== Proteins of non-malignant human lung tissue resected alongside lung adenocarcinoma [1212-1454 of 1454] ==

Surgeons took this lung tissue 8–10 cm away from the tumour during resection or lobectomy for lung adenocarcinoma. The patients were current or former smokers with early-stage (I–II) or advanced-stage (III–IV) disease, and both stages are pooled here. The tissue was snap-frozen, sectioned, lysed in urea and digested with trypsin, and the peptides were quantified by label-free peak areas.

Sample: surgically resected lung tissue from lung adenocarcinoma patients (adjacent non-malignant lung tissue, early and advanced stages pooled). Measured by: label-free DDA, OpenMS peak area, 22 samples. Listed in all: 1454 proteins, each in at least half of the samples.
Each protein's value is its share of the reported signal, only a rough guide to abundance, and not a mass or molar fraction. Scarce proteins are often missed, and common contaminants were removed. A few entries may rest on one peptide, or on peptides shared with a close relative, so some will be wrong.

HDLBP (Vigilin): 61 ppm, detected in 16 of 22; IGLL1 (Immunoglobulin lambda-like polypeptide 1): 61 ppm, detected in 13 of 22; VDAC1 (Non-selective voltage-gated ion channel VDAC1): 61 ppm, detected in 15 of 22; IPO7 (Importin-7): 61 ppm, detected in 14 of 22; CPNE1 (Copine-1): 61 ppm, detected in 12 of 22; MTHFD1 (C-1-tetrahydrofolate synthase, cytoplasmic): 60 ppm, detected in 13 of 22; NAPA (Alpha-soluble NSF attachment protein): 60 ppm, detected in 18 of 22; CLC (Galectin-10): 60 ppm, detected in 12 of 22.
TNPO1 (Transportin-1): 60 ppm, detected in 14 of 22; LRRC47 (Leucine-rich repeat-containing protein 47): 59 ppm, detected in 21 of 22; NAXE (NAD(P)H-hydrate epimerase): 59 ppm, detected in 13 of 22; SLC25A24 (Mitochondrial adenyl nucleotide antiporter SLC25A24): 59 ppm, detected in 15 of 22; SLPI (Antileukoproteinase): 58 ppm, detected in 12 of 22; TMED9 (Transmembrane emp24 domain-containing protein 9): 58 ppm, detected in 11 of 22; TARS1 (Threonine--tRNA ligase 1, cytoplasmic): 58 ppm, detected in 14 of 22; BAX (Apoptosis regulator BAX): 58 ppm, detected in 15 of 22.
LGALSL (Galectin-related protein): 58 ppm, detected in 11 of 22; PRPF19 (Pre-mRNA-processing factor 19): 57 ppm, detected in 18 of 22; CDC42EP4 (Cdc42 effector protein 4): 57 ppm, detected in 11 of 22; SNRNP200 (U5 small nuclear ribonucleoprotein 200 kDa helicase): 57 ppm, detected in 13 of 22; PITPNB (Phosphatidylinositol transfer protein beta isoform): 57 ppm, detected in 15 of 22; ELOC (Elongin-C): 57 ppm, detected in 15 of 22; MRPL12 (Large ribosomal subunit protein bL12m): 57 ppm, detected in 15 of 22; PSMD6 (26S proteasome non-ATPase regulatory subunit 6): 57 ppm, detected in 18 of 22.
CASP1 (Caspase-1): 57 ppm, detected in 12 of 22; ATG3 (Ubiquitin-like-conjugating enzyme ATG3): 57 ppm, detected in 19 of 22; CAVIN3 (Caveolae-associated protein 3): 56 ppm, detected in 14 of 22; APOBR (Apolipoprotein B receptor): 56 ppm, detected in 19 of 22; GARS1 (Glycine--tRNA ligase): 56 ppm, detected in 12 of 22; RBBP9 (Serine hydrolase RBBP9): 55 ppm, detected in 19 of 22; EIF4H (Eukaryotic translation initiation factor 4H): 55 ppm, detected in 13 of 22; EPS15 (Epidermal growth factor receptor substrate 15): 55 ppm, detected in 18 of 22.
MAMDC2 (MAM domain-containing protein 2): 55 ppm, detected in 11 of 22; ERLIN2 (Erlin-2): 55 ppm, detected in 18 of 22; EIF3A (Eukaryotic translation initiation factor 3 subunit A): 55 ppm, detected in 17 of 22; CCDC6 (Coiled-coil domain-containing protein 6): 55 ppm, detected in 12 of 22; DDI2 (Protein DDI1 homolog 2): 55 ppm, detected in 12 of 22; PPP1R7 (Protein phosphatase 1 regulatory subunit 7): 55 ppm, detected in 17 of 22; ACSL1 (Long-chain-fatty-acid--CoA ligase 1): 55 ppm, detected in 16 of 22; MATR3 (Matrin-3): 55 ppm, detected in 15 of 22.
RPL13 (Large ribosomal subunit protein eL13): 54 ppm, detected in 15 of 22; COPS3 (COP9 signalosome complex subunit 3): 54 ppm, detected in 21 of 22; MYCBP (c-Myc-binding protein): 54 ppm, detected in 13 of 22; CYP27A1 (Sterol 26-hydroxylase, mitochondrial): 54 ppm, detected in 12 of 22; ALDH16A1 (Aldehyde dehydrogenase family 16 member A1): 54 ppm, detected in 12 of 22; ITGB2 (Integrin beta-2): 54 ppm, detected in 12 of 22; ETF1 (Eukaryotic peptide chain release factor subunit 1): 54 ppm, detected in 15 of 22; PSMC2 (26S proteasome regulatory subunit 7): 53 ppm, detected in 17 of 22.
PSMB2 (Proteasome subunit beta type-2): 53 ppm, detected in 12 of 22; CSRP2 (Cysteine and glycine-rich protein 2): 53 ppm, detected in 14 of 22; GBP1 (Guanylate-binding protein 1): 53 ppm, detected in 13 of 22; ERAP1 (Endoplasmic reticulum aminopeptidase 1): 53 ppm, detected in 14 of 22; DNASE2 (Deoxyribonuclease-2-alpha): 52 ppm, detected in 14 of 22; RPRD1B (Regulation of nuclear pre-mRNA domain-containing protein 1B): 52 ppm, detected in 12 of 22; ERO1A (ERO1-like protein alpha): 52 ppm, detected in 14 of 22; ACSF2 (Medium-chain acyl-CoA ligase ACSF2, mitochondrial): 52 ppm, detected in 14 of 22.
EIF4G1 (Eukaryotic translation initiation factor 4 gamma 1): 52 ppm, detected in 15 of 22; U2AF2 (Splicing factor U2AF 65 kDa subunit): 52 ppm, detected in 14 of 22; PDAP1 (28 kDa heat- and acid-stable phosphoprotein): 52 ppm, detected in 13 of 22; GLRX5 (Glutaredoxin-related protein 5, mitochondrial): 51 ppm, detected in 12 of 22; PABPC1 (Polyadenylate-binding protein 1): 51 ppm, detected in 11 of 22; RNPS1 (RNA-binding protein with serine-rich domain 1): 51 ppm, detected in 14 of 22; GPX4 (Phospholipid hydroperoxide glutathione peroxidase GPX4): 51 ppm, detected in 16 of 22; RPL11 (Large ribosomal subunit protein uL5): 51 ppm, detected in 12 of 22.
DDX3X (ATP-dependent RNA helicase DDX3X): 51 ppm, detected in 16 of 22; RRAS2 (Ras-related protein R-Ras2): 51 ppm, detected in 13 of 22; SYNPO2 (Synaptopodin-2): 51 ppm, detected in 14 of 22; CSDE1 (Cold shock domain-containing protein E1): 50 ppm, detected in 19 of 22; TRIM25 (E3 ubiquitin/ISG15 ligase TRIM25): 50 ppm, detected in 18 of 22; COPE (Coatomer subunit epsilon): 50 ppm, detected in 16 of 22; ESYT1 (Extended synaptotagmin-1): 50 ppm, detected in 15 of 22; ANP32E (Acidic leucine-rich nuclear phosphoprotein 32 family member E): 50 ppm, detected in 13 of 22.
PSMD7 (26S proteasome non-ATPase regulatory subunit 7): 50 ppm, detected in 16 of 22; RBM3 (RNA-binding protein 3): 50 ppm, detected in 13 of 22; HSPB8 (Heat shock protein beta-8): 50 ppm, detected in 12 of 22; GORASP2 (Golgi reassembly-stacking protein 2): 50 ppm, detected in 11 of 22; NCK2 (Cytoplasmic protein NCK2): 49 ppm, detected in 11 of 22; RAB35 (Ras-related protein Rab-35): 49 ppm, detected in 17 of 22; PLEKHO2 (Pleckstrin homology domain-containing family O member 2): 49 ppm, detected in 16 of 22; EPB41L3 (Band 4.1-like protein 3): 49 ppm, detected in 16 of 22.
DUT (Deoxyuridine 5'-triphosphate nucleotidohydrolase, mitochondrial): 49 ppm, detected in 16 of 22; CDK5RAP3 (CDK5 regulatory subunit-associated protein 3): 49 ppm, detected in 15 of 22; CYRIB (CYFIP-related Rac1 interactor B): 49 ppm, detected in 15 of 22; VPS13C (Intermembrane lipid transfer protein VPS13C): 49 ppm, detected in 11 of 22; TWF1 (Twinfilin-1): 49 ppm, detected in 12 of 22; MGLL (Monoglyceride lipase): 48 ppm, detected in 18 of 22; VARS1 (Valine--tRNA ligase): 48 ppm, detected in 17 of 22; PODXL (Podocalyxin): 48 ppm, detected in 14 of 22.
SERPINA7 (Thyroxine-binding globulin): 48 ppm, detected in 17 of 22; PGLYRP1 (Peptidoglycan recognition protein 1): 48 ppm, detected in 15 of 22; CAB39 (Calcium-binding protein 39): 48 ppm, detected in 14 of 22; ACADM (Medium-chain specific acyl-CoA dehydrogenase, mitochondrial): 48 ppm, detected in 13 of 22; CFL2 (Cofilin-2): 48 ppm, detected in 12 of 22; ARL6IP5 (PRA1 family protein 3): 48 ppm, detected in 12 of 22; GLS (Glutaminase kidney isoform, mitochondrial): 48 ppm, detected in 13 of 22; TARDBP (TAR DNA-binding protein 43): 47 ppm, detected in 15 of 22.
PPP3CA (Protein phosphatase 3 catalytic subunit alpha): 47 ppm, detected in 15 of 22; DNM2 (Dynamin-2): 47 ppm, detected in 17 of 22; TPD52 (Tumor protein D52): 47 ppm, detected in 14 of 22; PFDN5 (Prefoldin subunit 5): 47 ppm, detected in 18 of 22; NUCB2 (Nucleobindin-2): 46 ppm, detected in 16 of 22; BCLAF1 (Bcl-2-associated transcription factor 1): 46 ppm, detected in 14 of 22; TOR1AIP1 (Torsin-1A-interacting protein 1): 46 ppm, detected in 16 of 22; LYPLA2 (Acyl-protein thioesterase 2): 46 ppm, detected in 14 of 22.
F12 (Coagulation factor XII): 45 ppm, detected in 12 of 22; SNRPD3 (Small nuclear ribonucleoprotein Sm D3): 45 ppm, detected in 14 of 22; CYFIP1 (Cytoplasmic FMR1-interacting protein 1): 45 ppm, detected in 21 of 22; VPS28 (Vacuolar protein sorting-associated protein 28 homolog): 45 ppm, detected in 14 of 22; PTRHD1 (Putative peptidyl-tRNA hydrolase PTRHD1): 45 ppm, detected in 13 of 22; HDAC1 (Histone deacetylase 1): 44 ppm, detected in 13 of 22; FLII (Protein flightless-1 homolog): 44 ppm, detected in 14 of 22; LAMTOR3 (Ragulator complex protein LAMTOR3): 44 ppm, detected in 11 of 22.
PFDN6 (Prefoldin subunit 6): 44 ppm, detected in 14 of 22; PPA2 (Inorganic pyrophosphatase 2, mitochondrial): 44 ppm, detected in 13 of 22; SDCBP (Syntenin-1): 43 ppm, detected in 11 of 22; PARP1 (Poly [ADP-ribose] polymerase 1): 43 ppm, detected in 17 of 22; GMPR2 (GMP reductase 2): 43 ppm, detected in 15 of 22; RUVBL2 (RuvB-like 2): 43 ppm, detected in 20 of 22; UQCRC2 (Cytochrome b-c1 complex subunit 2, mitochondrial): 43 ppm, detected in 12 of 22; RCN3 (Reticulocalbin-3): 43 ppm, detected in 16 of 22.
CTBP1 (C-terminal-binding protein 1): 42 ppm, detected in 12 of 22; CPA3 (Mast cell carboxypeptidase A): 42 ppm, detected in 11 of 22; NIBAN2 (Protein Niban 2): 42 ppm, detected in 11 of 22; SULT1A3 (Sulfotransferase 1A3): 42 ppm, detected in 17 of 22; EIF2S3 (Eukaryotic translation initiation factor 2 subunit 3): 42 ppm, detected in 14 of 22; CD109 (CD109 antigen): 42 ppm, detected in 13 of 22; ACOT1 (Acyl-coenzyme A thioesterase 1): 42 ppm, detected in 14 of 22; TCEAL3 (Transcription elongation factor A protein-like 3): 42 ppm, detected in 14 of 22.
AAMDC (Mth938 domain-containing protein): 42 ppm, detected in 12 of 22; LUC7L2 (Putative RNA-binding protein Luc7-like 2): 41 ppm, detected in 11 of 22; KANK3 (KN motif and ankyrin repeat domain-containing protein 3): 41 ppm, detected in 17 of 22; TOM1 (Target of Myb1 membrane trafficking protein): 41 ppm, detected in 12 of 22; RANBP3 (Ran-binding protein 3): 41 ppm, detected in 15 of 22; HIBADH (3-hydroxyisobutyrate dehydrogenase, mitochondrial): 41 ppm, detected in 15 of 22; VBP1 (Prefoldin subunit 3): 40 ppm, detected in 13 of 22; ALDH7A1 (Alpha-aminoadipic semialdehyde dehydrogenase): 39 ppm, detected in 15 of 22.
EVL (Ena/VASP-like protein): 39 ppm, detected in 12 of 22; HPGD (15-hydroxyprostaglandin dehydrogenase [NAD(+)]): 39 ppm, detected in 14 of 22; VPS4B (Vacuolar protein sorting-associated protein 4B): 39 ppm, detected in 12 of 22; GSTM1 (Glutathione S-transferase Mu 1): 39 ppm, detected in 11 of 22; RCSD1 (CapZ-interacting protein): 39 ppm, detected in 16 of 22; TSN (Translin): 38 ppm, detected in 13 of 22; FKBP4 (Peptidyl-prolyl cis-trans isomerase FKBP4): 38 ppm, detected in 21 of 22; VAMP3 (Vesicle-associated membrane protein 3): 38 ppm, detected in 13 of 22.
USP15 (Ubiquitin carboxyl-terminal hydrolase 15): 38 ppm, detected in 12 of 22; EIF3K (Eukaryotic translation initiation factor 3 subunit K): 38 ppm, detected in 12 of 22; ADK (Adenosine kinase): 38 ppm, detected in 16 of 22; ARHGAP30 (Rho GTPase-activating protein 30): 38 ppm, detected in 13 of 22; EMD (Emerin): 37 ppm, detected in 11 of 22; ATP6V1H (V-type proton ATPase subunit H): 37 ppm, detected in 12 of 22; SMC3 (Structural maintenance of chromosomes protein 3): 37 ppm, detected in 15 of 22; JPT1 (Jupiter microtubule associated homolog 1): 37 ppm, detected in 12 of 22.
PNMA3 (Paraneoplastic antigen Ma3): 37 ppm, detected in 11 of 22; SCARB2 (Lysosome membrane protein 2): 36 ppm, detected in 11 of 22; ENSA (Alpha-endosulfine): 36 ppm, detected in 12 of 22; AGR3 (Anterior gradient protein 3): 36 ppm, detected in 11 of 22; COLGALT1 (Procollagen galactosyltransferase 1): 36 ppm, detected in 11 of 22; YARS1 (Tyrosine--tRNA ligase, cytoplasmic): 36 ppm, detected in 14 of 22; PRMT1 (Protein arginine N-methyltransferase 1): 36 ppm, detected in 14 of 22; RPA1 (Replication protein A 70 kDa DNA-binding subunit): 36 ppm, detected in 11 of 22.
IRF2BP2 (Interferon regulatory factor 2-binding protein 2): 35 ppm, detected in 12 of 22; PXN (Paxillin): 35 ppm, detected in 18 of 22; RCC1 (Regulator of chromosome condensation): 35 ppm, detected in 13 of 22; LSM6 (U6 snRNA-associated Sm-like protein LSm6): 35 ppm, detected in 13 of 22; LRPAP1 (Alpha-2-macroglobulin receptor-associated protein): 35 ppm, detected in 11 of 22; IMPDH2 (Inosine-5'-monophosphate dehydrogenase 2): 35 ppm, detected in 11 of 22; DPY30 (Protein dpy-30 homolog): 35 ppm, detected in 16 of 22; APOM (Apolipoprotein M): 35 ppm, detected in 11 of 22.
DNAJB2 (DnaJ homolog subfamily B member 2): 35 ppm, detected in 13 of 22; G3BP2 (Ras GTPase-activating protein-binding protein 2): 35 ppm, detected in 14 of 22; PSMD9 (26S proteasome non-ATPase regulatory subunit 9): 35 ppm, detected in 11 of 22; SEPTIN10 (Septin-10): 35 ppm, detected in 18 of 22; NIBAN1 (Protein Niban 1): 34 ppm, detected in 13 of 22; TSTD1 (Thiosulfate:glutathione sulfurtransferase): 34 ppm, detected in 11 of 22; PSMD3 (26S proteasome non-ATPase regulatory subunit 3): 34 ppm, detected in 11 of 22; IST1 (IST1 homolog): 33 ppm, detected in 14 of 22.
RAB21 (Ras-related protein Rab-21): 33 ppm, detected in 13 of 22; HNRNPUL1 (Heterogeneous nuclear ribonucleoprotein U-like protein 1): 33 ppm, detected in 11 of 22; LBP (Lipopolysaccharide-binding protein): 33 ppm, detected in 14 of 22; SHTN1 (Shootin-1): 33 ppm, detected in 13 of 22; ALOX5 (Polyunsaturated fatty acid 5-lipoxygenase): 33 ppm, detected in 17 of 22; PALM (Paralemmin-1): 33 ppm, detected in 11 of 22; GNAI3 (Guanine nucleotide-binding protein G(i) subunit alpha-3): 32 ppm, detected in 13 of 22; SH3GL1 (Endophilin-A2): 32 ppm, detected in 11 of 22.
ATP1A1 (Sodium/potassium-transporting ATPase subunit alpha-1): 32 ppm, detected in 13 of 22; CPN2 (Carboxypeptidase N subunit 2): 32 ppm, detected in 14 of 22; DNPEP (Aspartyl aminopeptidase): 31 ppm, detected in 14 of 22; RUVBL1 (RuvB-like 1): 31 ppm, detected in 13 of 22; HGS (Hepatocyte growth factor-regulated tyrosine kinase substrate): 31 ppm, detected in 12 of 22; FKBP15 (FK506-binding protein 15): 31 ppm, detected in 11 of 22; ENTPD1 (Ectonucleoside triphosphate diphosphohydrolase 1): 30 ppm, detected in 12 of 22; EIF1B (Eukaryotic translation initiation factor 1b): 30 ppm, detected in 11 of 22.
ASPH (Aspartyl/asparaginyl beta-hydroxylase): 30 ppm, detected in 11 of 22; GALM (Galactose mutarotase): 29 ppm, detected in 11 of 22; ALDH3A1 (Aldehyde dehydrogenase, dimeric NADP-preferring): 29 ppm, detected in 11 of 22; RETN (Resistin): 29 ppm, detected in 12 of 22; SH3BGRL2 (SH3 domain-binding glutamic acid-rich-like protein 2): 28 ppm, detected in 12 of 22; PPP1R9B (Neurabin-2): 28 ppm, detected in 16 of 22; ACSS2 (Acetyl-coenzyme A synthetase, cytoplasmic): 28 ppm, detected in 11 of 22; ETHE1 (Persulfide dioxygenase ETHE1, mitochondrial): 28 ppm, detected in 12 of 22.
UFC1 (Ubiquitin-fold modifier-conjugating enzyme 1): 28 ppm, detected in 12 of 22; AFDN (Afadin): 28 ppm, detected in 12 of 22; ACOT9 (Acyl-coenzyme A thioesterase 9, mitochondrial): 28 ppm, detected in 15 of 22; DCXR (L-xylulose reductase): 27 ppm, detected in 14 of 22; LPA (Apolipoprotein(a)): 27 ppm, detected in 11 of 22; GCLM (Glutamate--cysteine ligase regulatory subunit): 27 ppm, detected in 14 of 22; HIBCH (3-hydroxyisobutyryl-CoA hydrolase, mitochondrial): 27 ppm, detected in 12 of 22; AIFM1 (Apoptosis-inducing factor 1, mitochondrial): 26 ppm, detected in 14 of 22.
ROCK2 (Rho-associated protein kinase 2): 26 ppm, detected in 15 of 22; CBX1 (Chromobox protein homolog 1): 26 ppm, detected in 11 of 22; NDUFA5 (NADH dehydrogenase [ubiquinone] 1 alpha subcomplex subunit 5): 26 ppm, detected in 12 of 22; SORD (Sorbitol dehydrogenase): 26 ppm, detected in 12 of 22; FAM120A (Constitutive coactivator of PPAR-gamma-like protein 1): 25 ppm, detected in 15 of 22; FAM114A1 (Protein NOXP20): 24 ppm, detected in 11 of 22; CLIC6 (Chloride intracellular channel protein 6): 23 ppm, detected in 15 of 22; NCF2 (Neutrophil cytosol factor 2): 23 ppm, detected in 11 of 22.
ZNF185 (Zinc finger protein 185): 21 ppm, detected in 12 of 22; SRSF9 (Serine/arginine-rich splicing factor 9): 21 ppm, detected in 11 of 22; HSPA2 (Heat shock-related 70 kDa protein 2): 21 ppm, detected in 11 of 22; TTLL12 (Tubulin--tyrosine ligase-like protein 12): 20 ppm, detected in 11 of 22; SDHB (Succinate dehydrogenase [ubiquinone] iron-sulfur subunit, mitochondrial): 20 ppm, detected in 17 of 22; IRGQ (Immunity-related GTPase family Q protein): 20 ppm, detected in 16 of 22; GLG1 (Golgi apparatus protein 1): 20 ppm, detected in 12 of 22; DDX6 (Probable ATP-dependent RNA helicase DDX6): 20 ppm, detected in 11 of 22.
FNTA (Protein farnesyltransferase/geranylgeranyltransferase type-1 subunit alpha): 20 ppm, detected in 12 of 22; PSMC5 (26S proteasome regulatory subunit 8): 19 ppm, detected in 12 of 22; CLIP1 (CAP-Gly domain-containing linker protein 1): 19 ppm, detected in 11 of 22; AP3D1 (AP-3 complex subunit delta-1): 19 ppm, detected in 11 of 22; FARSA (Phenylalanine--tRNA ligase alpha subunit): 19 ppm, detected in 11 of 22; OLA1 (Obg-like ATPase 1): 19 ppm, detected in 11 of 22; AZU1 (Azurocidin): 18 ppm, detected in 11 of 22; MTDH (Protein LYRIC): 18 ppm, detected in 13 of 22.
S100A16 (Protein S100-A16): 17 ppm, detected in 11 of 22; P0DN76: 17 ppm, detected in 11 of 22; ADAR (Double-stranded RNA-specific adenosine deaminase): 17 ppm, detected in 11 of 22; UCHL3 (Ubiquitin carboxyl-terminal hydrolase isozyme L3): 15 ppm, detected in 11 of 22; MAGED2 (Melanoma-associated antigen D2): 15 ppm, detected in 11 of 22; ATXN2L (Ataxin-2-like protein): 15 ppm, detected in 12 of 22; PAFAH1B3 (Platelet-activating factor acetylhydrolase IB subunit alpha1): 15 ppm, detected in 11 of 22; DIAPH1 (Protein diaphanous homolog 1): 15 ppm, detected in 11 of 22.
UBA6 (Ubiquitin-like modifier-activating enzyme 6): 11 ppm, detected in 11 of 22; PALMD (Palmdelphin): 9.9 ppm, detected in 12 of 22; UBAP2L (Ubiquitin-associated protein 2-like): 3.8 ppm, detected in 11 of 22.